Title: Xenopus laevis Histone H2B 1.1 (H2B)

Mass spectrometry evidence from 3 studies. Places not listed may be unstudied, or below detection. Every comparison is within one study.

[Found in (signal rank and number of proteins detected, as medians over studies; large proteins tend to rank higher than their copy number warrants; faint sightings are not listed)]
- animal cap blastomeres; no. 140 of 740 (1 study)

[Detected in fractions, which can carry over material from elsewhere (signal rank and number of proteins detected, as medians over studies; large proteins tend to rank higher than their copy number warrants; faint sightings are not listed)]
- egg extract, chromatin; no. 15 of 1200 (1 study)
- calvaria, extracted bone matrix; no. 77 of 360 (1 study)